Title: Drought versus well-watered leaves of holm oak seedlings from an Almería population

Holm oak seedlings grown from Almería acorns were either well watered or had water withheld, and leaves were sampled from plants without visible damage. Drought is one of the two main triggers of holm oak decline in Mediterranean forests.

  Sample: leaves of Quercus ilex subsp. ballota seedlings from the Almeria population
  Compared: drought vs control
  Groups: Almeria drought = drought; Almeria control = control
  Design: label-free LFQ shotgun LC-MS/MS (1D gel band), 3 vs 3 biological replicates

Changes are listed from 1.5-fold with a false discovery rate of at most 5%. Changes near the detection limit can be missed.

Of 1653 proteins tested, 1 was higher and none lower in “Almeria drought” than in “Almeria control”.

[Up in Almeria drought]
  qilexprot_23115leaLate qilexprot_23115 | 5.7×, 3/3 agree, q=0.05

Only one protein passed the test for a difference: a late embryogenesis abundant (LEA) protein. Proteins of this family protect cells against water loss and typically accumulate under dehydration.